SCO1199 (Oxidoreductase), Streptomyces coelicolor

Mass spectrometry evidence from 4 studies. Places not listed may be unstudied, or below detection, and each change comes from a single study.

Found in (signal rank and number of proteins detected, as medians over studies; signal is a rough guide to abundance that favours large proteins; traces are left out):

cultured cells | #980 of 2000 (3 studies, 710 to 1400)

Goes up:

65 h vs 33 h after inoculation (after vs before phosphate depletion), in mycelium of Streptomyces coelicolor M1152 from batch fermentations: 2.4-fold (n=3)
strain 8H1B vs wild type, in Streptomyces coelicolor colonies grown on SFM agar: 1.9-fold (n=3)
strain 9H1B vs wild type, in Streptomyces coelicolor colonies grown on SFM agar: 1.6-fold (n=3)
atrA overexpression vs empty vector, both in scbA deletion strain, 27 h, in Streptomyces coelicolor A3(2) scbA deletion strains grown on solid 79NG medium: 3.8-fold (n=3)